== Caenorhabditis elegans ZK686.2 Putative ATP-dependent RNA helicase ZK686.2 [P34668] ==

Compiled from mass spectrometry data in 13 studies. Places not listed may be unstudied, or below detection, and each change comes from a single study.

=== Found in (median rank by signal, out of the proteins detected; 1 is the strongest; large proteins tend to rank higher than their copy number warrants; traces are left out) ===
• gonad | rank 500 of 2500 (1 study)
• young adult | rank 1100 of 5200 (2 studies, 1000 to 1200)
• L4 larva | rank 2500 of 6000 (1 study)
• whole organism | rank 2100 of 4200 (2 studies, 1300 to 2800)
• whole animal | rank 2500 of 5000 (3 studies, 1600 to 2600)
• whole body | rank 3200 of 5200 (5 studies, 1800 to 3500)

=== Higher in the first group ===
• ncl-1 RNAi vs control RNAi at adult day 2 [whole adult Caenorhabditis elegans worms fed E. coli HT115]: 1.9× (n=5)
• ncl-1 RNAi vs control RNAi at adult day 6 [whole adult Caenorhabditis elegans worms fed E. coli HT115]: 2.3× (n=5)
• ncl-1 RNAi vs control RNAi at adult day 12 [whole adult Caenorhabditis elegans worms fed E. coli HT115]: 2.6× (n=5)

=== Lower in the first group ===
• adult day 12 vs adult day 2, both control RNAi [whole adult Caenorhabditis elegans worms fed E. coli HT115]: 1.5× (n=5)